**Biotin synthesis-related fusion protein (BT_1444), Bacteroides thetaiotaomicron [Q8A7T0]**

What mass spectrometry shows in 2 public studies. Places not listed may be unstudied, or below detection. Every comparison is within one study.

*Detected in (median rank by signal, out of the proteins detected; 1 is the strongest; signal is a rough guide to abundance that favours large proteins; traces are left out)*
- cultured cells (Bacteroides thetaiotaomicron with Agathobacter rectalis): #1300 of 2000 (1 study)
- cultured cells: #1300 of 2000 (1 study)

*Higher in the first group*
- egg-white protein vs glucose as sole carbon source — Bacteroides thetaiotaomicron VPI-5482 cultures in minimal medium — quantified only in Egg white (n=3)
- yeast protein vs glucose as sole carbon source — Bacteroides thetaiotaomicron VPI-5482 cultures in minimal medium — quantified only in Yeast protein (n=3)